== Pseudomonas putida DUF1090 domain-containing protein (PP_4969) [Q88D58] ==

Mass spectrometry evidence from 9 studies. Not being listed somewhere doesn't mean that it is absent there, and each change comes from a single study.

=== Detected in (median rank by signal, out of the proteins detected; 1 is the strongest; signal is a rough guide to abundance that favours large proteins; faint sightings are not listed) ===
• cultured cells — no. 720 of 1900 (9 studies, middle half 670 to 1000)

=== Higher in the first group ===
• engineered Pseudomonas putida KT2440 strain 2162 cells | gacA deletion vs parent strain | 1.6× (n=4)
• Pseudomonas putida KT2440 CRISPRi strains engineered for isoprenol production | CRISPRi PP_0368+PP_0751+PP_0812 vs control strain | 1.5× (n=3)

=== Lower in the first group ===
• engineered Pseudomonas putida KT2440 strain grown in M9 minimal medium | p-coumarate added to D-alanine and L-malate vs D-alanine and L-malate alone | 3.8× (n=3)
• Pseudomonas putida KT2440 cells | 50 uM PQQ vs DMSO, start-phase culture | 2× (n=4)